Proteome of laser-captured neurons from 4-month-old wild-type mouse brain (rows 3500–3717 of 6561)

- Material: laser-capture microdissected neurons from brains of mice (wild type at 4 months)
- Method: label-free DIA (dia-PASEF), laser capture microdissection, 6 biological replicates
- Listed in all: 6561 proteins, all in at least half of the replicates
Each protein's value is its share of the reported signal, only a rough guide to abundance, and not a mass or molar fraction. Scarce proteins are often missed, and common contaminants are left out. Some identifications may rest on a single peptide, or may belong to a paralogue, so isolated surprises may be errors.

{"gene": "Deptor", "protein_name": "DEP domain-containing mTOR-interacting protein", "share (ppm)": 52, "detected_in": "6/6"}
{"gene": "Cpsf2", "protein_name": "Cleavage and polyadenylation specificity factor subunit 2", "share (ppm)": 52, "detected_in": "6/6"}
{"gene": "Parl", "protein_name": "Presenilin-associated rhomboid-like protein, mitochondrial", "share (ppm)": 52, "detected_in": "6/6"}
{"gene": "Metap1", "protein_name": "Methionine aminopeptidase 1", "share (ppm)": 52, "detected_in": "5/6"}
{"gene": "Bcas3", "protein_name": "BCAS3 microtubule associated cell migration factor", "share (ppm)": 52, "detected_in": "6/6"}
{"gene": "Stmn3", "protein_name": "Stathmin-3", "share (ppm)": 52, "detected_in": "6/6"}
{"gene": "Zdhhc17", "protein_name": "Palmitoyltransferase ZDHHC17", "share (ppm)": 52, "detected_in": "6/6"}
{"gene": "Cdkl5", "protein_name": "Cyclin dependent kinase like 5", "share (ppm)": 52, "detected_in": "6/6"}
{"gene": "Tlcd4", "protein_name": "TLC domain-containing protein 4", "share (ppm)": 52, "detected_in": "6/6"}
{"gene": "Prpsap1", "protein_name": "Phosphoribosyl pyrophosphate synthetase-associated protein 1", "share (ppm)": 52, "detected_in": "6/6"}
{"gene": "Arl15", "protein_name": "ADP-ribosylation factor-like protein 15", "share (ppm)": 52, "detected_in": "6/6"}
{"gene": "Keap1", "protein_name": "Kelch-like ECH-associated protein 1", "share (ppm)": 52, "detected_in": "6/6"}
{"gene": "Dhx36", "protein_name": "ATP-dependent DNA/RNA helicase DHX36", "share (ppm)": 52, "detected_in": "6/6"}
{"gene": "Marcksl1", "protein_name": "MARCKS-related protein", "share (ppm)": 52, "detected_in": "4/6"}
{"gene": "Eml4", "protein_name": "Echinoderm microtubule-associated protein-like 4", "share (ppm)": 52, "detected_in": "6/6"}
{"gene": "B630019K06Rik", "protein_name": "RIKEN cDNA B630019K06 gene", "share (ppm)": 52, "detected_in": "5/6"}
{"gene": "Dnmt1", "protein_name": "DNA (cytosine-5)-methyltransferase 1", "share (ppm)": 52, "detected_in": "6/6"}
{"gene": "Nelfcd", "protein_name": "Negative elongation factor D", "share (ppm)": 52, "detected_in": "6/6"}
{"gene": "Nfat5", "protein_name": "Nuclear factor of activated T-cells 5", "share (ppm)": 52, "detected_in": "6/6"}
{"gene": "Rbm6", "protein_name": "RNA binding protein", "share (ppm)": 52, "detected_in": "6/6"}
{"gene": "Dguok", "protein_name": "Deoxyguanosine kinase, mitochondrial", "share (ppm)": 52, "detected_in": "6/6"}
{"gene": "Rad50", "protein_name": "DNA repair protein RAD50", "share (ppm)": 52, "detected_in": "5/6"}
{"gene": "Kcnj11", "protein_name": "ATP-sensitive inward rectifier potassium channel 11", "share (ppm)": 52, "detected_in": "6/6"}
{"gene": "Lysmd2", "protein_name": "LysM and putative peptidoglycan-binding domain-containing protein 2", "share (ppm)": 52, "detected_in": "6/6"}
{"gene": "Dtd1", "protein_name": "D-aminoacyl-tRNA deacylase 1", "share (ppm)": 52, "detected_in": "6/6"}
{"gene": "Mvd", "protein_name": "Diphosphomevalonate decarboxylase", "share (ppm)": 52, "detected_in": "6/6"}
{"gene": "U2af1l4", "protein_name": "Splicing factor U2AF 26 kDa subunit", "share (ppm)": 52, "detected_in": "6/6"}
{"gene": "Lamtor4", "protein_name": "Ragulator complex protein LAMTOR4", "share (ppm)": 52, "detected_in": "6/6"}
{"gene": "Dgkd", "protein_name": "Diacylglycerol kinase delta", "share (ppm)": 52, "detected_in": "6/6"}
{"gene": "Pkp3", "protein_name": "Plakophilin-3", "share (ppm)": 52, "detected_in": "4/6"}
{"gene": "Ndufaf1", "protein_name": "Complex I intermediate-associated protein 30, mitochondrial", "share (ppm)": 52, "detected_in": "6/6"}
{"gene": "Calu", "protein_name": "Calumenin", "share (ppm)": 52, "detected_in": "6/6"}
{"gene": "Cep68", "protein_name": "Centrosomal protein of 68 kDa", "share (ppm)": 52, "detected_in": "5/6"}
{"gene": "Luc7l2", "protein_name": "Putative RNA-binding protein Luc7-like 2", "share (ppm)": 52, "detected_in": "6/6"}
{"gene": "Cpne7", "protein_name": "Copine-7", "share (ppm)": 52, "detected_in": "5/6"}
{"gene": "Ubap1", "protein_name": "Ubiquitin-associated protein 1", "share (ppm)": 52, "detected_in": "6/6"}
{"gene": "Canx", "protein_name": "", "share (ppm)": 52, "detected_in": "6/6"}
{"gene": "Hsdl2", "protein_name": "Hydroxysteroid dehydrogenase-like protein 2", "share (ppm)": 52, "detected_in": "6/6"}
{"gene": "Wdr6", "protein_name": "tRNA (34-2'-O)-methyltransferase regulator WDR6", "share (ppm)": 52, "detected_in": "6/6"}
{"gene": "Agbl4", "protein_name": "Cytosolic carboxypeptidase 6", "share (ppm)": 52, "detected_in": "4/6"}
{"gene": "Endog", "protein_name": "Endonuclease G, mitochondrial", "share (ppm)": 52, "detected_in": "6/6"}
{"gene": "Ate1", "protein_name": "Arginyl-tRNA--protein transferase 1", "share (ppm)": 52, "detected_in": "6/6"}
{"gene": "Med1", "protein_name": "Mediator of RNA polymerase II transcription subunit 1", "share (ppm)": 52, "detected_in": "6/6"}
{"gene": "Camsap3", "protein_name": "Calmodulin-regulated spectrin-associated protein 3", "share (ppm)": 52, "detected_in": "6/6"}
{"gene": "Tomm20", "protein_name": "Mitochondrial import receptor subunit TOM20 homolog", "share (ppm)": 52, "detected_in": "6/6"}
{"gene": "Vamp4", "protein_name": "Vesicle-associated membrane protein 4", "share (ppm)": 52, "detected_in": "6/6"}
{"gene": "Dennd11", "protein_name": "DENN domain-containing protein 11", "share (ppm)": 52, "detected_in": "6/6"}
{"gene": "Prkcz", "protein_name": "Protein kinase C zeta type", "share (ppm)": 52, "detected_in": "6/6"}
{"gene": "Crip2", "protein_name": "Cysteine-rich protein 2", "share (ppm)": 52, "detected_in": "6/6"}
{"gene": "Usp19", "protein_name": "Ubiquitin carboxyl-terminal hydrolase 19", "share (ppm)": 52, "detected_in": "6/6"}
{"gene": "Snx14", "protein_name": "Sorting nexin-14", "share (ppm)": 52, "detected_in": "6/6"}
{"gene": "Rnf220", "protein_name": "E3 ubiquitin-protein ligase Rnf220", "share (ppm)": 52, "detected_in": "6/6"}
{"gene": "Tbc1d10b", "protein_name": "TBC1 domain family member 10B", "share (ppm)": 52, "detected_in": "6/6"}
{"gene": "Rasa3", "protein_name": "Ras GTPase-activating protein 3", "share (ppm)": 52, "detected_in": "6/6"}
{"gene": "Snx24", "protein_name": "Sorting nexin-24", "share (ppm)": 52, "detected_in": "6/6"}
{"gene": "Nfib", "protein_name": "Nuclear factor 1 B-type", "share (ppm)": 52, "detected_in": "6/6"}
{"gene": "Ntmt1", "protein_name": "N-terminal Xaa-Pro-Lys N-methyltransferase 1", "share (ppm)": 52, "detected_in": "6/6"}
{"gene": "Lrrk2", "protein_name": "Leucine-rich repeat serine/threonine-protein kinase 2", "share (ppm)": 52, "detected_in": "6/6"}
{"gene": "Zkscan16", "protein_name": "Zinc finger with KRAB and SCAN domains 16", "share (ppm)": 52, "detected_in": "6/6"}
{"gene": "Clstn3", "protein_name": "Calsyntenin-3", "share (ppm)": 52, "detected_in": "6/6"}
{"gene": "Fundc1", "protein_name": "FUN14 domain-containing protein 1", "share (ppm)": 52, "detected_in": "5/6"}
{"gene": "B4galnt1", "protein_name": "Beta-1,4 N-acetylgalactosaminyltransferase 1", "share (ppm)": 52, "detected_in": "6/6"}
{"gene": "Ccz1", "protein_name": "Vacuolar fusion protein CCZ1 homolog", "share (ppm)": 51, "detected_in": "6/6"}
{"gene": "Scyl1", "protein_name": "N-terminal kinase-like protein", "share (ppm)": 51, "detected_in": "6/6"}
{"gene": "Gart", "protein_name": "Trifunctional purine biosynthetic protein adenosine-3", "share (ppm)": 51, "detected_in": "6/6"}
{"gene": "Gsdme", "protein_name": "Gasdermin-E", "share (ppm)": 51, "detected_in": "6/6"}
{"gene": "Stard10", "protein_name": "START domain-containing protein 10", "share (ppm)": 51, "detected_in": "6/6"}
{"gene": "C1ql3", "protein_name": "Complement C1q-like protein 3", "share (ppm)": 51, "detected_in": "6/6"}
{"gene": "Ppm1g", "protein_name": "Protein phosphatase 1G", "share (ppm)": 51, "detected_in": "6/6"}
{"gene": "Cldnd1", "protein_name": "Claudin domain-containing protein 1", "share (ppm)": 51, "detected_in": "6/6"}
{"gene": "Ctdnep1", "protein_name": "CTD nuclear envelope phosphatase 1", "share (ppm)": 51, "detected_in": "5/6"}
{"gene": "Herc4", "protein_name": "Probable E3 ubiquitin-protein ligase HERC4", "share (ppm)": 51, "detected_in": "6/6"}
{"gene": "Hmgb1", "protein_name": "High mobility group protein B1", "share (ppm)": 51, "detected_in": "6/6"}
{"gene": "Glyr1", "protein_name": "Cytokine-like nuclear factor N-PAC", "share (ppm)": 51, "detected_in": "6/6"}
{"gene": "Nup133", "protein_name": "Nuclear pore complex protein Nup133", "share (ppm)": 51, "detected_in": "6/6"}
{"gene": "Tmem19", "protein_name": "Transmembrane protein 19", "share (ppm)": 51, "detected_in": "3/6"}
{"gene": "Dennd1a", "protein_name": "DENN domain-containing protein 1A", "share (ppm)": 51, "detected_in": "6/6"}
{"gene": "Ampd3", "protein_name": "AMP deaminase 3", "share (ppm)": 51, "detected_in": "6/6"}
{"gene": "Eci1", "protein_name": "Enoyl-CoA delta isomerase 1, mitochondrial", "share (ppm)": 51, "detected_in": "6/6"}
{"gene": "Phf20l1", "protein_name": "PHD finger protein 20-like protein 1", "share (ppm)": 51, "detected_in": "6/6"}
{"gene": "Pip5k1a", "protein_name": "Phosphatidylinositol 4-phosphate 5-kinase type-1 alpha", "share (ppm)": 51, "detected_in": "6/6"}
{"gene": "Ptpmt1", "protein_name": "Phosphatidylglycerophosphatase and protein-tyrosine phosphatase 1", "share (ppm)": 51, "detected_in": "6/6"}
{"gene": "Elmod1", "protein_name": "ELMO domain-containing protein 1", "share (ppm)": 51, "detected_in": "6/6"}
{"gene": "Hexb", "protein_name": "Beta-hexosaminidase subunit beta", "share (ppm)": 51, "detected_in": "6/6"}
{"gene": "Gdpgp1", "protein_name": "GDP-D-glucose phosphorylase 1", "share (ppm)": 51, "detected_in": "6/6"}
{"gene": "Cpne1", "protein_name": "Copine-1", "share (ppm)": 51, "detected_in": "6/6"}
{"gene": "Flna", "protein_name": "Filamin-A", "share (ppm)": 51, "detected_in": "6/6"}
{"gene": "Trappc14", "protein_name": "Trafficking protein particle complex subunit 14", "share (ppm)": 51, "detected_in": "6/6"}
{"gene": "Rnf7", "protein_name": "RING-box protein 2", "share (ppm)": 51, "detected_in": "4/6"}
{"gene": "Nherf2", "protein_name": "Na(+)/H(+) exchange regulatory cofactor NHE-RF2", "share (ppm)": 51, "detected_in": "6/6"}
{"gene": "Ocrl", "protein_name": "Inositol polyphosphate 5-phosphatase OCRL", "share (ppm)": 51, "detected_in": "6/6"}
{"gene": "Dpm1", "protein_name": "Dolichol-phosphate mannosyltransferase subunit 1", "share (ppm)": 51, "detected_in": "6/6"}
{"gene": "Usp11", "protein_name": "Ubiquitin carboxyl-terminal hydrolase 11", "share (ppm)": 51, "detected_in": "6/6"}
{"gene": "Gstt1", "protein_name": "Glutathione S-transferase theta-1", "share (ppm)": 51, "detected_in": "6/6"}
{"gene": "Rela", "protein_name": "Transcription factor p65", "share (ppm)": 51, "detected_in": "6/6"}
{"gene": "Polr2h", "protein_name": "DNA-directed RNA polymerases I, II, and III subunit RPABC3", "share (ppm)": 51, "detected_in": "6/6"}
{"gene": "Pcnx3", "protein_name": "Pecanex-like protein 3", "share (ppm)": 51, "detected_in": "6/6"}
{"gene": "Agap3", "protein_name": "Arf-GAP with GTPase, ANK repeat and PH domain-containing protein 3", "share (ppm)": 51, "detected_in": "6/6"}
{"gene": "Amz2", "protein_name": "Archaemetzincin-2", "share (ppm)": 51, "detected_in": "5/6"}
{"gene": "Bcr", "protein_name": "Breakpoint cluster region protein", "share (ppm)": 51, "detected_in": "6/6"}
{"gene": "Dhx29", "protein_name": "ATP-dependent RNA helicase DHX29", "share (ppm)": 51, "detected_in": "6/6"}
{"gene": "Gapdh", "protein_name": "", "share (ppm)": 51, "detected_in": "6/6"}
{"gene": "Timm23", "protein_name": "Mitochondrial import inner membrane translocase subunit Tim23", "share (ppm)": 51, "detected_in": "6/6"}
{"gene": "Arc", "protein_name": "Activity-regulated cytoskeleton-associated protein", "share (ppm)": 51, "detected_in": "6/6"}
{"gene": "Ankrd34a", "protein_name": "Ankyrin repeat domain 34A", "share (ppm)": 51, "detected_in": "6/6"}
{"gene": "Cdk14", "protein_name": "Cyclin-dependent kinase 14", "share (ppm)": 51, "detected_in": "6/6"}
{"gene": "Cacnb1", "protein_name": "Voltage-dependent L-type calcium channel subunit beta-1", "share (ppm)": 51, "detected_in": "6/6"}
{"gene": "Cpe", "protein_name": "Carboxypeptidase E", "share (ppm)": 51, "detected_in": "6/6"}
{"gene": "Mapk8", "protein_name": "Mitogen-activated protein kinase 8", "share (ppm)": 51, "detected_in": "6/6"}
{"gene": "Ears2", "protein_name": "Nondiscriminating glutamyl-tRNA synthetase EARS2, mitochondrial", "share (ppm)": 51, "detected_in": "6/6"}
{"gene": "Mrps35", "protein_name": "Small ribosomal subunit protein mS35", "share (ppm)": 51, "detected_in": "6/6"}
{"gene": "Psap", "protein_name": "Prosaposin", "share (ppm)": 51, "detected_in": "6/6"}
{"gene": "Pigs", "protein_name": "GPI-anchor transamidase component PIGS", "share (ppm)": 51, "detected_in": "6/6"}
{"gene": "Vps35l", "protein_name": "VPS35 endosomal protein-sorting factor-like", "share (ppm)": 51, "detected_in": "6/6"}
{"gene": "Tial1", "protein_name": "Nucleolysin TIAR", "share (ppm)": 51, "detected_in": "6/6"}
{"gene": "Hdac6", "protein_name": "Protein deacetylase HDAC6", "share (ppm)": 51, "detected_in": "6/6"}
{"gene": "Inf2", "protein_name": "Inverted formin-2", "share (ppm)": 51, "detected_in": "6/6"}
{"gene": "Padi2", "protein_name": "Protein-arginine deiminase type-2", "share (ppm)": 51, "detected_in": "6/6"}
{"gene": "Tex264", "protein_name": "Testis-expressed protein 264 homolog", "share (ppm)": 51, "detected_in": "6/6"}
{"gene": "Coro6", "protein_name": "Coronin-6", "share (ppm)": 51, "detected_in": "6/6"}
{"gene": "Rbm12", "protein_name": "RNA-binding protein 12", "share (ppm)": 51, "detected_in": "6/6"}
{"gene": "Lrrtm1", "protein_name": "Leucine-rich repeat transmembrane neuronal protein 1", "share (ppm)": 51, "detected_in": "6/6"}
{"gene": "Pacsin3", "protein_name": "Protein kinase C and casein kinase II substrate protein 3", "share (ppm)": 51, "detected_in": "6/6"}
{"gene": "Jakmip3", "protein_name": "Janus kinase and microtubule-interacting protein 3", "share (ppm)": 51, "detected_in": "6/6"}
{"gene": "Map3k4", "protein_name": "Mitogen-activated protein kinase kinase kinase 4", "share (ppm)": 51, "detected_in": "6/6"}
{"gene": "Rasal2", "protein_name": "RAS protein activator like 2", "share (ppm)": 51, "detected_in": "6/6"}
{"gene": "Osbpl9", "protein_name": "Oxysterol-binding protein-related protein 9", "share (ppm)": 51, "detected_in": "6/6"}
{"gene": "Skic3", "protein_name": "Superkiller complex protein 3", "share (ppm)": 51, "detected_in": "6/6"}
{"gene": "Serbp1", "protein_name": "SERPINE1 mRNA-binding protein 1", "share (ppm)": 51, "detected_in": "6/6"}
{"gene": "Gpr107", "protein_name": "Protein GPR107", "share (ppm)": 51, "detected_in": "6/6"}
{"gene": "Tmem201", "protein_name": "Transmembrane protein 201", "share (ppm)": 51, "detected_in": "6/6"}
{"gene": "Rassf2", "protein_name": "Ras association domain-containing protein 2", "share (ppm)": 51, "detected_in": "6/6"}
{"gene": "Ca11", "protein_name": "Carbonic anhydrase-related protein 11", "share (ppm)": 51, "detected_in": "6/6"}
{"gene": "Fhip1b", "protein_name": "FHF complex subunit HOOK-interacting protein 1B", "share (ppm)": 50, "detected_in": "6/6"}
{"gene": "R3hdm1", "protein_name": "R3hdm1 protein", "share (ppm)": 50, "detected_in": "6/6"}
{"gene": "Acap3", "protein_name": "Arf-GAP with coiled-coil, ANK repeat and PH domain-containing protein", "share (ppm)": 50, "detected_in": "6/6"}
{"gene": "Atl2", "protein_name": "Atlastin-2", "share (ppm)": 50, "detected_in": "6/6"}
{"gene": "Mroh1", "protein_name": "Maestro heat-like repeat-containing protein family member 1", "share (ppm)": 50, "detected_in": "6/6"}
{"gene": "Ipo9", "protein_name": "Importin-9", "share (ppm)": 50, "detected_in": "6/6"}
{"gene": "Gadd45gip1", "protein_name": "Large ribosomal subunit protein mL64", "share (ppm)": 50, "detected_in": "5/6"}
{"gene": "Cdk5r2", "protein_name": "Cyclin-dependent kinase 5 activator 2", "share (ppm)": 50, "detected_in": "6/6"}
{"gene": "Aldh7a1", "protein_name": "Alpha-aminoadipic semialdehyde dehydrogenase", "share (ppm)": 50, "detected_in": "6/6"}
{"gene": "Faf1", "protein_name": "FAS-associated factor 1", "share (ppm)": 50, "detected_in": "6/6"}
{"gene": "Clpx", "protein_name": "ATP-dependent clpX-like chaperone, mitochondrial", "share (ppm)": 50, "detected_in": "6/6"}
{"gene": "Rmdn1", "protein_name": "Regulator of microtubule dynamics protein 1", "share (ppm)": 50, "detected_in": "6/6"}
{"gene": "Susd2", "protein_name": "Sushi domain-containing protein 2", "share (ppm)": 50, "detected_in": "6/6"}
{"gene": "Septin2", "protein_name": "Septin-2", "share (ppm)": 50, "detected_in": "6/6"}
{"gene": "Lrrc75a", "protein_name": "Leucine-rich repeat-containing protein 75A", "share (ppm)": 50, "detected_in": "6/6"}
{"gene": "Etnk1", "protein_name": "Ethanolamine kinase 1", "share (ppm)": 50, "detected_in": "6/6"}
{"gene": "Tcaf1", "protein_name": "TRPM8 channel-associated factor 1", "share (ppm)": 50, "detected_in": "6/6"}
{"gene": "Ildr2", "protein_name": "Immunoglobulin-like domain-containing receptor 2", "share (ppm)": 50, "detected_in": "6/6"}
{"gene": "Pgrmc2", "protein_name": "Membrane-associated progesterone receptor component 2", "share (ppm)": 50, "detected_in": "6/6"}
{"gene": "Kras", "protein_name": "GTPase KRas", "share (ppm)": 50, "detected_in": "6/6"}
{"gene": "Sestd1", "protein_name": "SEC14 domain and spectrin repeat-containing protein 1", "share (ppm)": 50, "detected_in": "6/6"}
{"gene": "Clic1", "protein_name": "Chloride intracellular channel protein 1", "share (ppm)": 50, "detected_in": "6/6"}
{"gene": "Fam118a", "protein_name": "Protein FAM118A", "share (ppm)": 50, "detected_in": "5/6"}
{"gene": "Rbbp4", "protein_name": "Histone-binding protein RBBP4", "share (ppm)": 50, "detected_in": "6/6"}
{"gene": "Pwp2", "protein_name": "Periodic tryptophan protein 2 homolog", "share (ppm)": 50, "detected_in": "5/6"}
{"gene": "Mrpl14", "protein_name": "Large ribosomal subunit protein uL14m", "share (ppm)": 50, "detected_in": "6/6"}
{"gene": "Erlec1", "protein_name": "Endoplasmic reticulum lectin 1", "share (ppm)": 50, "detected_in": "6/6"}
{"gene": "Hpf1", "protein_name": "Histone PARylation factor 1", "share (ppm)": 50, "detected_in": "5/6"}
{"gene": "Vipas39", "protein_name": "Spermatogenesis-defective protein 39 homolog", "share (ppm)": 50, "detected_in": "6/6"}
{"gene": "Itih5", "protein_name": "Inter-alpha-trypsin inhibitor heavy chain H5", "share (ppm)": 50, "detected_in": "6/6"}
{"gene": "Fsd1l", "protein_name": "FSD1-like protein", "share (ppm)": 50, "detected_in": "6/6"}
{"gene": "S100a13", "protein_name": "Protein S100-A13", "share (ppm)": 50, "detected_in": "6/6"}
{"gene": "Ciapin1", "protein_name": "Anamorsin", "share (ppm)": 50, "detected_in": "6/6"}
{"gene": "Vps28", "protein_name": "Vacuolar protein sorting-associated protein 28 homolog", "share (ppm)": 50, "detected_in": "6/6"}
{"gene": "Spata2", "protein_name": "Spermatogenesis-associated protein 2", "share (ppm)": 50, "detected_in": "6/6"}
{"gene": "Rps6ka4", "protein_name": "Ribosomal protein S6 kinase alpha-4", "share (ppm)": 50, "detected_in": "6/6"}
{"gene": "Timm9", "protein_name": "Mitochondrial import inner membrane translocase subunit Tim9", "share (ppm)": 50, "detected_in": "6/6"}
{"gene": "Rasa1", "protein_name": "RAS p21 protein activator 1", "share (ppm)": 50, "detected_in": "6/6"}
{"gene": "Daam2", "protein_name": "Disheveled-associated activator of morphogenesis 2", "share (ppm)": 50, "detected_in": "6/6"}
{"gene": "Pfas", "protein_name": "Phosphoribosylformylglycinamidine synthase", "share (ppm)": 50, "detected_in": "5/6"}
{"gene": "Ppil4", "protein_name": "Peptidyl-prolyl cis-trans isomerase-like 4", "share (ppm)": 50, "detected_in": "6/6"}
{"gene": "Trmt5", "protein_name": "tRNA (guanine(37)-N(1))-methyltransferase", "share (ppm)": 50, "detected_in": "6/6"}
{"gene": "Itpa", "protein_name": "Inosine triphosphate pyrophosphatase", "share (ppm)": 50, "detected_in": "6/6"}
{"gene": "Fgf12", "protein_name": "Fibroblast growth factor 12", "share (ppm)": 50, "detected_in": "6/6"}
{"gene": "Acad11", "protein_name": "Acyl-CoA dehydrogenase family member 11", "share (ppm)": 50, "detected_in": "6/6"}
{"gene": "Snrpa", "protein_name": "U1 small nuclear ribonucleoprotein A", "share (ppm)": 50, "detected_in": "6/6"}
{"gene": "Wdr20", "protein_name": "WD repeat domain 20", "share (ppm)": 50, "detected_in": "6/6"}
{"gene": "Mtmr9", "protein_name": "Myotubularin-related protein 9", "share (ppm)": 50, "detected_in": "6/6"}
{"gene": "Ppih", "protein_name": "Peptidyl-prolyl cis-trans isomerase H", "share (ppm)": 50, "detected_in": "6/6"}
{"gene": "Elp2", "protein_name": "Elongator complex protein 2", "share (ppm)": 50, "detected_in": "6/6"}
{"gene": "Tiam2", "protein_name": "Rho guanine nucleotide exchange factor TIAM2", "share (ppm)": 50, "detected_in": "6/6"}
{"gene": "Slc2a13", "protein_name": "Proton myo-inositol cotransporter", "share (ppm)": 50, "detected_in": "6/6"}
{"gene": "Fndc3a", "protein_name": "Fibronectin type-III domain-containing protein 3A", "share (ppm)": 50, "detected_in": "6/6"}
{"gene": "Tmeff1", "protein_name": "Tomoregulin-1", "share (ppm)": 50, "detected_in": "6/6"}
{"gene": "Eif2b2", "protein_name": "Translation initiation factor eIF2B subunit beta", "share (ppm)": 50, "detected_in": "6/6"}
{"gene": "Cdkn2aip", "protein_name": "CDKN2A-interacting protein", "share (ppm)": 50, "detected_in": "6/6"}
{"gene": "Rpp30", "protein_name": "Ribonuclease P protein subunit p30", "share (ppm)": 50, "detected_in": "6/6"}
{"gene": "Minpp1", "protein_name": "Multiple inositol polyphosphate phosphatase 1", "share (ppm)": 50, "detected_in": "6/6"}
{"gene": "Fgf1", "protein_name": "Fibroblast growth factor 1", "share (ppm)": 50, "detected_in": "5/6"}
{"gene": "Ggps1", "protein_name": "Geranylgeranyl pyrophosphate synthase", "share (ppm)": 50, "detected_in": "6/6"}
{"gene": "Reps1", "protein_name": "RalBP1-associated Eps domain-containing protein 1", "share (ppm)": 50, "detected_in": "6/6"}
{"gene": "Sympk", "protein_name": "Symplekin", "share (ppm)": 50, "detected_in": "6/6"}
{"gene": "Ubl3", "protein_name": "Ubiquitin-like protein 3", "share (ppm)": 50, "detected_in": "5/6"}
{"gene": "Fhip2a", "protein_name": "FHF complex subunit HOOK interacting protein 2A", "share (ppm)": 50, "detected_in": "6/6"}
{"gene": "Iscu", "protein_name": "Iron-sulfur cluster assembly enzyme ISCU", "share (ppm)": 50, "detected_in": "6/6"}
{"gene": "Asphd1", "protein_name": "Aspartate beta-hydroxylase domain-containing protein 1", "share (ppm)": 50, "detected_in": "6/6"}
{"gene": "Stk25", "protein_name": "Serine/threonine-protein kinase 25", "share (ppm)": 50, "detected_in": "6/6"}
{"gene": "Cutc", "protein_name": "Copper homeostasis protein cutC homolog", "share (ppm)": 50, "detected_in": "6/6"}
{"gene": "Smim10l1", "protein_name": "Small integral membrane protein 10 like 1", "share (ppm)": 50, "detected_in": "5/6"}
{"gene": "Supv3l1", "protein_name": "ATP-dependent RNA helicase SUPV3L1, mitochondrial", "share (ppm)": 50, "detected_in": "6/6"}
{"gene": "Thoc7", "protein_name": "THO complex subunit 7 homolog", "share (ppm)": 49, "detected_in": "6/6"}
{"gene": "Micu1", "protein_name": "Calcium uptake protein 1, mitochondrial", "share (ppm)": 49, "detected_in": "6/6"}
{"gene": "Prps1", "protein_name": "Ribose-phosphate pyrophosphokinase 1", "share (ppm)": 49, "detected_in": "6/6"}
{"gene": "Akap8", "protein_name": "A-kinase anchor protein 8", "share (ppm)": 49, "detected_in": "6/6"}
{"gene": "Fem1b", "protein_name": "Protein fem-1 homolog B", "share (ppm)": 49, "detected_in": "6/6"}
{"gene": "Med23", "protein_name": "Mediator of RNA polymerase II transcription subunit 23", "share (ppm)": 49, "detected_in": "6/6"}
{"gene": "Smarca2", "protein_name": "SWI/SNF-related matrix-associated actin-dependent regulator of chromatin subfamily A member 2", "share (ppm)": 49, "detected_in": "6/6"}
{"gene": "Map2k7", "protein_name": "Dual specificity mitogen-activated protein kinase kinase 7", "share (ppm)": 49, "detected_in": "6/6"}
{"gene": "Mlip", "protein_name": "Muscular LMNA-interacting protein", "share (ppm)": 49, "detected_in": "6/6"}
{"gene": "Gcdh", "protein_name": "Glutaryl-CoA dehydrogenase, mitochondrial", "share (ppm)": 49, "detected_in": "6/6"}
{"gene": "Slc30a1", "protein_name": "Proton-coupled zinc antiporter SLC30A1", "share (ppm)": 49, "detected_in": "6/6"}
{"gene": "Fam114a2", "protein_name": "Protein FAM114A2", "share (ppm)": 49, "detected_in": "6/6"}
{"gene": "Tpd52l1", "protein_name": "Tumor protein D53", "share (ppm)": 49, "detected_in": "6/6"}
{"gene": "Cpox", "protein_name": "Oxygen-dependent coproporphyrinogen-III oxidase, mitochondrial", "share (ppm)": 49, "detected_in": "6/6"}
{"gene": "Atp6v0a2", "protein_name": "V-type proton ATPase 116 kDa subunit a 2", "share (ppm)": 49, "detected_in": "6/6"}